## Arabidopsis thaliana At2g26230 (Uricase)

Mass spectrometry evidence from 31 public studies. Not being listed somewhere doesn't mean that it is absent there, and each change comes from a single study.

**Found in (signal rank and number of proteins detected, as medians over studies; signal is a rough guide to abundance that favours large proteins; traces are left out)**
* root — no. 1500 of 5700 (6 studies, 720 to 4000)
* dry seed — no. 1200 of 2800 (1 study)
* seed — no. 2300 of 7800 (1 study)
* cultured cells — no. 1700 of 3500 (1 study)
* seedling — no. 2100 of 5100 (8 studies, middle half 1600 to 2600)
* shoot — no. 2100 of 5000 (2 studies, 1800 to 2400)
* leaf — no. 1800 of 3500 (2 studies)
* whole plant — no. 2100 of 4600 (5 studies, 1700 to 6300)
* cell suspension culture — no. 2300 of 4800 (1 study)
* leaf epidermis — no. 2000 of 3700 (1 study)
* mature pollen — no. 2400 of 3700 (1 study)

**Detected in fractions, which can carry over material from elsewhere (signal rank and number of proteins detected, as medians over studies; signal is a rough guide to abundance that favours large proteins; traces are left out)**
* hypocotyl, cytosol — no. 610 of 2900 (1 study)

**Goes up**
* gun1-101 clpc1 double mutant (20 days) vs wild type (11 days), in seedlings of Arabidopsis thaliana Col-0: 1.8× (n=3)
* lincomycin vs untreated, in gun1-102 mutant, in 6-day-old Arabidopsis thaliana gun1-102 mutant seedlings: 2.5× (n=3)
* carbon starvation vs control with carbon, in Arabidopsis thaliana Col-0 plants: 2× (n=4)
* carbon starvation vs control with carbon, in atg5 knockout, in Arabidopsis thaliana plants: 2.1× (n=4)
* nitrogen starvation vs control with nitrogen, in atg5 knockout, in Arabidopsis thaliana plants: 2× (n=4)
* carbon starvation vs control with carbon, in atg7 knockout, in Arabidopsis thaliana plants: 2.6× (n=4); this study has 3 more such comparisons

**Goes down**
* 72 h white light vs 0 h (etiolated), in whole seedlings of Arabidopsis thaliana Col-0 grown 3 days in the dark: 4× (n=3)
* 96 h white light vs 0 h (etiolated), in whole seedlings of Arabidopsis thaliana Col-0 grown 3 days in the dark: 4.7× (n=3)

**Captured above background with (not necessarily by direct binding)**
* mRACE pull-down of MTF-labelled mitochondria vs wild-type negative control, seedlings, in mRACE affinity purifications from seedlings of Arabidopsis thaliana: 3.5× (n=4)